Llgl1 Lethal(2) giant larvae protein homolog 1, Mus musculus

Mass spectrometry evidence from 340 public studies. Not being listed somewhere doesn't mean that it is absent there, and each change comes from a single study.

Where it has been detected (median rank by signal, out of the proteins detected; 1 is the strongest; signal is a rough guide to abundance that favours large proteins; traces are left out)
cortical astrocytes: rank 800 of 6500 (1 study)
thalamus: rank 1100 of 8800 (1 study)
astrocytes: rank 980 of 6800 (2 studies, 780 to 1200)
retinal progenitor cells: rank 860 of 4700 (1 study)
MH22a cells: rank 1200 of 6300 (1 study)
neocortex: rank 1300 of 5100 (1 study)
spinal cord stem cell cultures: rank 1300 of 4900 (1 study)
embryo head: rank 1600 of 7400 (1 study)
neural stem cells: rank 1200 of 3700 (4 studies, 580 to 1700)
somites: rank 1700 of 7500 (1 study)
posterior presomitic mesoderm: rank 1700 of 7400 (1 study)
corpus callosum: rank 1400 of 5100 (2 studies, 1400 to 1500)
anterior presomitic mesoderm: rank 1800 of 7500 (1 study)
spinal cord: rank 1200 of 3300 (5 studies, 780 to 1200)
muscle stem cells: rank 1700 of 6900 (1 study)
head: rank 1600 of 5800 (1 study)
cortical neurons (Mus musculus with West Nile virus): rank 1500 of 4800 (1 study)
embryonic cerebral cortex: rank 1600 of 6200 (2 studies, 1600 to 1700)
cerebellum: rank 1300 of 3600 (11 studies, middle half 1000 to 1300)
hippocampal slice culture: rank 890 of 1800 (1 study)
forebrain: rank 1900 of 7600 (1 study)
GT1-7 cells: rank 1300 of 3700 (1 study)
striatum: rank 1700 of 5700 (7 studies, 1200 to 2000)
brainstem: rank 1600 of 5000 (2 studies, 1200 to 1900)
nucleus accumbens: rank 1700 of 5400 (1 study)
lung fibroblasts: rank 1900 of 7100 (1 study)
brain: rank 1700 of 5500 (38 studies, middle half 1300 to 2000)
midbrain: rank 1600 of 5100 (1 study)
ventral tegmental area: rank 1400 of 3200 (1 study)
E0771 cells: rank 1900 of 6000 (1 study)
mIMCD-3 cells: rank 1800 of 5100 (2 studies, 1300 to 2200)
glomeruli: rank 2500 of 9700 (1 study)
NSC-34 cells: rank 2000 of 6300 (1 study)
neural progenitor cells: rank 1700 of 4600 (2 studies, 1500 to 1900)
olfactory bulb: rank 1500 of 3600 (3 studies, 1200 to 1600)
hippocampal neurons: rank 2200 of 7300 (2 studies, 1900 to 2500)
hypothalamus: rank 2000 of 6200 (6 studies, 1400 to 2500)
frontal cortex: rank 1900 of 5400 (2 studies, 1700 to 2100)
Purkinje cells: rank 1300 of 2600 (1 study)
N9 microglia: rank 2100 of 6300 (1 study)
cerebral cortex: rank 2100 of 5600 (12 studies, middle half 1500 to 2400)
hippocampus: rank 1900 of 4500 (33 studies, middle half 1600 to 2100)
KP-1 cells: rank 1700 of 3600 (1 study)
iKras PDAC cells: rank 2100 of 5100 (1 study)
gastruloids: rank 2100 of 5000 (1 study)
tail tendon: rank 1400 of 2300 (1 study)
cortex: rank 1900 of 4200 (1 study)
mixed forebrain culture: rank 1800 of 3300 (1 study)
blastocyst: rank 2200 of 5200 (2 studies, 1400 to 3000)
cortico-hippocampal neurons: rank 1900 of 3800 (1 study)
cortical neurons: rank 2400 of 5800 (6 studies, 1600 to 3700)
podocytes: rank 2300 of 5500 (2 studies, 2000 to 2700)
C2C12 myotubes: rank 2400 of 5400 (2 studies, 2200 to 2600)
Ba/F3 cells: rank 2300 of 4900 (1 study)
kidney: rank 2800 of 7000 (4 studies, 1300 to 4000)
small cell lung cancer cells: rank 2600 of 5700 (1 study)
lung: rank 2700 of 6300 (13 studies, middle half 2300 to 3300)
mesangial cells: rank 2000 of 3500 (1 study)
circle of Willis: rank 2100 of 4000 (1 study)
heart: rank 2600 of 5900 (3 studies, 1300 to 3400)
activated CD4+ T cells: rank 2400 of 4800 (1 study)
testis: rank 3200 of 8400 (3 studies, 2000 to 5300)
bEnd.3 cells: rank 2600 of 5600 (1 study)
naive CD4+ T cells: rank 2300 of 4200 (2 studies, 1800 to 2700)
Pfa1 cells: rank 2200 of 4100 (1 study)
embryo: rank 2700 of 5700 (1 study)
CGR8 cells: rank 2700 of 6000 (1 study)
spermatogonia: rank 2700 of 5900 (2 studies)
pericytes: rank 2500 of 5000 (1 study)
NIH-3T3 cells: rank 2600 of 5300 (6 studies, 1200 to 3800)
prefrontal cortex: rank 2700 of 5600 (4 studies, 1800 to 3100)
dentate gyrus: rank 2500 of 4700 (1 study)
embryonic fibroblasts: rank 2900 of 6500 (18 studies, middle half 2600 to 3500)
fibroblasts: rank 2900 of 6400 (2 studies)
B16-F10 cells: rank 3200 of 7400 (1 study)
spinal cord neural stem cells: rank 2700 of 5400 (1 study)
brain endothelial cells: rank 2800 of 5500 (3 studies, 1900 to 4400)
sciatic nerve: rank 3100 of 6700 (4 studies, 2900 to 3400)
neural retina: rank 3000 of 6200 (2 studies)
primary myoblasts: rank 2900 of 6000 (1 study)
cortical cultures (Mus musculus with Human alphaherpesvirus 1): rank 2400 of 4100 (1 study)
retina: rank 3100 of 6700 (4 studies, 1800 to 4800)
hepatoma cells: rank 3600 of 8600 (1 study)
LM3 cells: rank 3000 of 5800 (1 study)
inhibitory forebrain neurons: rank 2400 of 3800 (1 study)
kidney medullary cells: rank 2500 of 4200 (1 study)
RAW264.7 cells: rank 3000 of 5700 (2 studies, 1900 to 4000)
neuroblastoma tumor: rank 3600 of 8200 (2 studies, 3000 to 4200)
cortical cultures: rank 2600 of 4200 (1 study)
pancreatic cancer cells: rank 3400 of 7100 (1 study)
lung tumor: rank 3000 of 5500 (1 study)
CLU177 cells: rank 2600 of 4100 (1 study)
skin fibroblasts: rank 3000 of 5400 (1 study)
glomerulus: rank 3200 of 6300 (3 studies, 2600 to 3800)
embryonic stem cells: rank 2900 of 5300 (18 studies, middle half 2400 to 3200)
tenocytes: rank 3200 of 6200 (1 study)
KPK cells: rank 2500 of 3700 (1 study)
kidney glomerulus: rank 3900 of 8800 (1 study)
nucleus pulposus: rank 2700 of 4300 (1 study)
pancreatic epithelial cells: rank 3100 of 5400 (1 study)
forebrain excitatory neurons: rank 2900 of 4700 (1 study)
thoracic aorta: rank 3800 of 7900 (1 study)
ML-1 cells: rank 3600 of 7100 (1 study)
liver: rank 3700 of 7200 (5 studies, 1400 to 5100)
stomach: rank 3800 of 7700 (3 studies, 1000 to 4700)
bone marrow-derived macrophages: rank 3900 of 7800 (3 studies, 3600 to 5200)
ovary: rank 3700 of 6900 (2 studies, 2600 to 4800)
dorsal root ganglion: rank 3900 of 7900 (3 studies, 2600 to 4200)
MII oocytes: rank 3200 of 5200 (2 studies, 3000 to 3500)
cardiac outflow tract: rank 3600 of 6200 (1 study)
gonadal adipose tissue: rank 3700 of 6400 (1 study)
lung adenocarcinoma cells: rank 3400 of 5500 (1 study)
late 1-cell embryo: rank 3300 of 5200 (2 studies, 2900 to 3700)
subcutaneous adipose tissue: rank 4300 of 8700 (1 study)
colon: rank 4400 of 8800 (3 studies, 4400 to 4900)
colon epithelial cells: rank 3700 of 6200 (2 studies, 2100 to 5300)
spleen: rank 4200 of 7900 (6 studies, 1200 to 5600)
heart left ventricle: rank 3400 of 5000 (1 study)
visceral adipose tissue: rank 4400 of 8700 (1 study)
subcutaneous white adipose tissue: rank 3700 of 5900 (2 studies, 3500 to 3900)
C2C12 cells: rank 3700 of 6100 (2 studies, 3100 to 4300)
CD4+ T cells: rank 4100 of 7100 (1 study)
CD8+ T cells: rank 4100 of 7200 (4 studies, 3600 to 4600)
spermatocytes: rank 4100 of 7000 (1 study)
Neuro-2a cells: rank 4200 of 7200 (2 studies, 4000 to 4400)
Th2 cells: rank 4200 of 7200 (1 study)
large intestine: rank 4300 of 7300 (1 study)
cultured microglia: rank 4200 of 7000 (1 study)
Hepa 1-6 cells: rank 4400 of 7800 (1 study)
γδT17 cells: rank 3900 of 6100 (1 study)
intestinal epithelial cells: rank 4300 of 7300 (1 study)
cardiomyocytes: rank 3900 of 5800 (2 studies, 3500 to 4200)
liver sinusoidal endothelial cells: rank 4100 of 6500 (1 study)
J774A.1 cells: rank 3900 of 5900 (1 study)
LLC cells: rank 3800 of 5500 (1 study)
brown adipose tissue: rank 4400 of 7000 (2 studies, 3900 to 4800)
T cells: rank 4300 of 6800 (2 studies, 4300 to 4400)
spinal cord macrophages: rank 4800 of 8400 (1 study)
thymus: rank 4700 of 7900 (2 studies, 4500 to 5000)
small intestine: rank 4400 of 6900 (1 study)
pluripotent stem cells: rank 4500 of 7000 (1 study)
B cells: rank 4500 of 7000 (2 studies, 4100 to 4900)
primary neurons: rank 5200 of 9200 (1 study)
microglia: rank 4600 of 7000 (3 studies, 4000 to 5300)
bone marrow: rank 4800 of 7600 (2 studies, 3500 to 6100)
IMG microglial cells: rank 5100 of 7700 (2 studies, 4800 to 5300)
blood progenitor cells: rank 5700 of 8300 (1 study)

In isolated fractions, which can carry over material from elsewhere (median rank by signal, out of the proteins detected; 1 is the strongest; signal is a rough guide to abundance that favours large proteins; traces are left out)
striatum, synaptic membranes: rank 340 of 3000 (1 study)
brain and spinal cord, myelin: rank 490 of 4400 (1 study)
embryonic stem cells, cell surface: rank 240 of 1000 (1 study)
brain, myelin: rank 360 of 1600 (1 study)
spinal cord, insoluble fraction: rank 600 of 3800 (1 study)
cerebral cortex, synaptoneurosomes: rank 990 of 8600 (1 study)
brain, membranes: rank 730 of 3900 (3 studies, 620 to 780)
striatum, synaptosomes: rank 1200 of 7800 (1 study)
lung, nuclear extract: rank 1400 of 7400 (1 study)
brain, synaptoneurosomes: rank 1000 of 4300 (1 study)
hippocampus, cytosol: rank 1900 of 7800 (1 study)
cerebral cortex, synaptosomes: rank 2200 of 8100 (1 study)
hippocampus, synaptosomes: rank 2200 of 8100 (1 study)

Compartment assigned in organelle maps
plasma membrane (UniProt gives early endosome membrane and Golgi): cortical neurons, E14TG2a cells

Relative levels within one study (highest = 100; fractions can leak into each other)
mesangial cells 100, podocytes 98, glomerular endothelial cells 43
brain 100, liver 35, kidney 33
blastocyst 100, morula 61, 8-cell embryo 39, MII oocytes 30, down to late 2-cell embryo 26
cerebellum 100, hippocampus 58, cerebral cortex 46
brain 100, liver 40, kidney 36
brain 100, lung 38, spleen 31, subcutaneous white adipose tissue 24, down to heart 14
dorsal spinal cord 100, sciatic nerve 2, dorsal root ganglion 1, paw skin 1
cerebellum 100, tectum 84, striatum 82, septum 79, down to frontal cortex 45
fractions of 4T1 cells: small extracellular vesicles 100, large extracellular vesicles 71, blebbisomes 53, motile vesicles 41, down to 2800 g pellet 25

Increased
primary B cells from mouse lymph nodes, activated in culture; LPS + IL-4 stimulation vs naive: 3.1-fold (n=3)
brain of C57BL/6J mice; 4 weeks vs 1 week of age: 2-fold (n=9)
in vitro activated cytotoxic T lymphocytes from mouse, maintained in IL-2; Usp30 knockout vs wild type, IL-2 maintained: 2.3-fold (n=4)
livers of adult female mice after 24 h fasting; hepatocyte Tsc1 knockout with RagA GTP vs wild type: 1.4-fold (n=4)

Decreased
primary B cells from mouse lymph nodes; activated vs naive: 1.6-fold (n=3)
mouse Ba/F3 cells expressing FLT3-ITD with the insertion in the juxtamembrane domain; quizartinib (24 h) vs untreated: 1.5-fold (n=4)
membrane fraction of bone marrow cells from INR leukemic mice cultured ex vivo; methyl beta-cyclodextrin (6 h) vs vehicle: 1.6-fold (n=3)
mitochondria isolated from immortalized mouse brown adipocytes differentiated in culture; Mtch2 siRNA knockdown vs control siRNA: 1.7-fold (n=4)
EpCAM+ colonic epithelial cells sorted from distal colon of C57BL/6 mice; wild-type C. rodentium-attached cells (6 dpi) vs uninfected: 1.8-fold (n=3)
EpCAM+ colonic epithelial cells sorted from distal colon of C57BL/6 mice; CRM12 C. rodentium-attached cells (6 dpi) vs uninfected: 1.8-fold (n=3)
mouse E14Tg2a embryonic stem cells; serum/LIF steady state vs 2iL ground state: 1.5-fold (n=3)
heart tissue of mice; heterozygous Chchd10 mutant knock-in vs wild type: 1.5-fold (n=4)
organotypic hippocampal slice cultures from C57BL/6 mouse pups; Sindbis-eGFP vector (72 h) vs PBS injection: 1.7-fold (n=6)
liver of adult male CD2F1 mice; C26 tumour-bearing cachexia vs PBS control, both vehicle-treated: 1.6-fold (n=4)
cultured primary mouse mast cells; IL-4 vs untreated: 2.3-fold (n=4)
cultured primary mouse mast cells; IL-4 and IL-33 vs untreated: 1.6-fold (n=4)
cultured primary mouse mast cells; IgE, IL-4 and IL-33 vs untreated: 1.7-fold (n=4)
mouse NIH-3T3 fibroblasts; valinomycin vs vehicle: 2.1-fold (n=3)
phagosomes isolated from RAW264.7 mouse macrophages; IFN-γ activation vs resting: quantified only in resting (n=3)
sorted blood reticulocytes of mice; Maea conditional knockout (Vav1-Cre) vs wild type: 1.4-fold (n=2)
sorted male germ cells from mouse testis; zygotene vs leptotene spermatocytes: 11-fold (n=3)

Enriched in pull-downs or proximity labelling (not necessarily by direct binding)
streptavidin pull-downs of biotinylated proteins from cortex of adult mice with astrocyte-specific AAV expression; astrocyte TurboID pull-down vs tdTomato control pull-down, both PBS-injected: 3.2-fold (n=3)
streptavidin pull-downs of biotinylated proteins from cortex of adult mice with astrocyte-specific AAV expression; astrocyte TurboID pull-down vs tdTomato control pull-down, both LPS-injected: 4-fold (n=3)

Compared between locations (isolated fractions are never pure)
Mus musculus 4T1 cells; big EVs vs small EVs: 4-fold higher (n=3)
extracellular vesicles from mouse 4T1 breast cancer cells; MoVes vs small EVs: 2.1-fold lower (n=3)
extracellular vesicles from mouse 4T1 breast cancer cells; MoVes vs large EVs: 2-fold lower (n=3)
Mus musculus; isolated brain endothelial cells vs full brain tissue: 2-fold lower (n=4)
Mus musculus; cerebellum vs frontal cortex: 2.2-fold higher (n=8)
Mus musculus; dorsal spinal cord vs dorsal root ganglia: 84-fold higher (n=6)
FACS-sorted cells from mouse embryonic stem cell-derived gastruloids; BFP-positive vs reporter-negative cells: 1.6-fold lower (n=3)
Mus musculus; kidney vs brain: 3-fold lower (n=2)
Mus musculus; kidney vs brain: 2.9-fold lower (n=2)
Mus musculus; liver vs brain: 2.9-fold lower (n=2)
Mus musculus; liver vs brain: 2.5-fold lower (n=2)
Mus musculus; mesangial cells vs endothelial cells: 2.2-fold higher (n=5)
Mus musculus; podocytes vs endothelial cells: 2.2-fold higher (n=5)
Mus musculus T-cell blasts; TIS vs parental cell lysate: quantified only in CD4 TIS (n=3)
Mus musculus T-cell blasts; TIS vs parental cell lysate: 20-fold higher (n=3)

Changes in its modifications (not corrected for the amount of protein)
S658 phosphorylation (Q80Y17): quiescent primary lung fibroblasts from mice, grown to confluence in culture; 32 °C vs 37 °C, both in 350 mOsm/l medium: 1.9-fold lower (n=2)
S662 phosphorylation (Q80Y17): mouse NMuMG mammary epithelial cells stably expressing the indicated construct; Fgfr2 lacking exon 18 overexpression vs GFP: 1.6-fold lower (n=4)
S672 phosphorylation (Q80Y17): cortex of 4-6 week-old mice; TrkC D240A;D242A knock-in vs wild type: 1.3-fold lower (n=4)
S982 phosphorylation (Q80Y17): mouse 3T3-L1 adipocytes differentiated in culture; dexamethasone vs untreated, both insulin-stimulated: 1.9-fold lower (n=4)
S982 phosphorylation (Q80Y17): mouse 3T3-L1 adipocytes differentiated in culture; dexamethasone vs untreated, both unstimulated: 2.3-fold lower (n=4)
S982 phosphorylation (Q80Y17): mouse Ba/F3 pro-B cells expressing JAK2; ruxolitinib and EPO vs EPO alone, wild-type JAK2: 1.6-fold higher (n=4)
S982 phosphorylation (Q80Y17): mouse Ba/F3 cells expressing FLT3-ITD with the insertion in the juxtamembrane domain; quizartinib (24 h) vs untreated: 2.4-fold lower (n=4)
S982 phosphorylation (Q80Y17): mouse embryonic stem cells (E14TG2a) differentiated towards epiblast-like cells; 1 h of epiblast-like cell induction vs untreated: 3-fold higher (n=4)
S982 phosphorylation (Q80Y17): mouse embryonic stem cells (E14TG2a) differentiated towards epiblast-like cells; 6 h of epiblast-like cell induction vs untreated: 4.2-fold higher (n=4)
S982 phosphorylation (Q80Y17): mouse embryonic stem cells (E14TG2a) differentiated towards epiblast-like cells; 72 h of epiblast-like cell induction vs untreated: 7.8-fold higher (n=4)
S982+S986 phosphorylation (Q80Y17): cortex of 4-6 week-old mice; TrkC D240A;D242A knock-in vs wild type: 1.4-fold lower (n=4)
S986 phosphorylation (Q80Y17): mouse 3T3-L1 adipocytes differentiated in culture; dexamethasone vs untreated, both insulin-stimulated: 1.9-fold lower (n=4)
S986 phosphorylation (Q80Y17): mouse 3T3-L1 adipocytes differentiated in culture; dexamethasone vs untreated, both unstimulated: 2.3-fold lower (n=4)
S986 phosphorylation (Q80Y17): cortex of 4-6 week-old mice; TrkC D240A;D242A knock-in vs wild type: 1.6-fold lower (n=4)
S986 phosphorylation (Q80Y17): quiescent primary lung fibroblasts from mice, grown to confluence in culture; 450 mOsm/l medium vs 350 mOsm/l control, both at 37 °C: 1.5-fold higher (n=2)
S986 phosphorylation (Q80Y17): quiescent primary lung fibroblasts from mice, grown to confluence in culture; 32 °C vs 37 °C, both in 350 mOsm/l medium: 1.5-fold higher (n=2)
S986 phosphorylation (Q80Y17): mouse NIH3T3 cell clones stably expressing human Erk1; BVD-523 vs no inhibitor, Erk1 R84S, day 3: 2-fold higher (n=3)
S989 phosphorylation (Q80Y17): mouse Ba/F3 pro-B cells expressing JAK2; JAK2 V617F vs wild-type JAK2, both untreated: 2.6-fold lower (n=4)
S989 phosphorylation (Q80Y17): mouse Ba/F3 pro-B cells expressing JAK2; EPO vs untreated, wild-type JAK2: 3.1-fold lower (n=4)
S989 phosphorylation (Q80Y17): mouse Ba/F3 cells expressing FLT3-ITD with the insertion in the juxtamembrane domain; quizartinib (24 h) vs untreated: 2.7-fold lower (n=4)
S989 phosphorylation (Q80Y17): mouse embryonic stem cells (E14TG2a) differentiated towards epiblast-like cells; 1 h of epiblast-like cell induction vs untreated: 4.2-fold lower (n=4)
S989 phosphorylation (Q80Y17): mouse embryonic stem cells (E14TG2a) differentiated towards epiblast-like cells; 6 h of epiblast-like cell induction vs untreated: 4.6-fold lower (n=4)
S989 phosphorylation (Q80Y17): mouse embryonic stem cells (E14TG2a) differentiated towards epiblast-like cells; 24 h of epiblast-like cell induction vs untreated: 3.6-fold lower (n=4)
S989 phosphorylation (Q80Y17): mouse embryonic stem cells (E14TG2a) differentiated towards epiblast-like cells; 72 h of epiblast-like cell induction vs untreated: 3.7-fold lower (n=4)
S992 phosphorylation (Q80Y17): mouse embryonic stem cells (E14TG2a) differentiated towards epiblast-like cells; 6 h of epiblast-like cell induction vs untreated: 9.2-fold lower (n=4)
S992 phosphorylation (Q80Y17): mouse embryonic stem cells (E14TG2a) differentiated towards epiblast-like cells; 24 h of epiblast-like cell induction vs untreated: 7.6-fold lower (n=4)
S992 phosphorylation (Q80Y17): mouse embryonic stem cells (E14TG2a) differentiated towards epiblast-like cells; 72 h of epiblast-like cell induction vs untreated: 6.7-fold lower (n=4)